DeHydrogenases, Short chain (CELE_Y47G6A.21), Caenorhabditis elegans [Q9BL81]

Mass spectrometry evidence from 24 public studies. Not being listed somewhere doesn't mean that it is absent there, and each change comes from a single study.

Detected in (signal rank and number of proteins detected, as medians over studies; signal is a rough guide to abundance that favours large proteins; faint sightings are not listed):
- adult worm  no. 220 of 2100 (1 study)
- whole body  no. 1100 of 4700 (5 studies, 760 to 1600)
- whole animal  no. 1200 of 4700 (4 studies, 960 to 1700)
- larva  no. 1100 of 3300 (1 study)
- whole organism  no. 1300 of 4100 (6 studies, 520 to 2600)
- dauer larva  no. 1200 of 3100 (1 study)
- young adult  no. 1500 of 4900 (3 studies, 680 to 2200)
- embryo  no. 1100 of 1900 (1 study)
- whole worm  no. 1000 of 1400 (1 study)

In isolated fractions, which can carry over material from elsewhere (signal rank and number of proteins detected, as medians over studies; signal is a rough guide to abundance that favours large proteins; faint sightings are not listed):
- whole-animal lysate, soluble fraction  no. 930 of 4000 (1 study)

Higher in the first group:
- tif-1A RNAi vs control RNAi at adult day 12 — whole adult Caenorhabditis elegans worms fed E. coli HT115 — 1.6x (n=5)

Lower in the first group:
- day 6 vs day 0, wild type — insoluble protein aggregates from Caenorhabditis elegans — 1.6x (n=3)
- day 15 vs day 1 of adulthood, wild type — whole adult C. elegans worms — 1.5x (n=4)
- adult day 12 vs adult day 2, both control RNAi — whole adult Caenorhabditis elegans worms fed E. coli HT115 — 1.9x (n=5)